== Os10g0320400 ATP synthase subunit gamma, mitochondrial, Oryza sativa ==

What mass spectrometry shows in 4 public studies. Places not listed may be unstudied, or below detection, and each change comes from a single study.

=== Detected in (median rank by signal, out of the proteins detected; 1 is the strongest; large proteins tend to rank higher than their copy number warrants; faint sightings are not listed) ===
* seed; no. 410 of 6000 (1 study)
* seedling; no. 410 of 4200 (1 study)
* leaf; no. 680 of 9100 (2 studies, 280 to 1100)
* cultured cells; no. 660 of 1900 (1 study)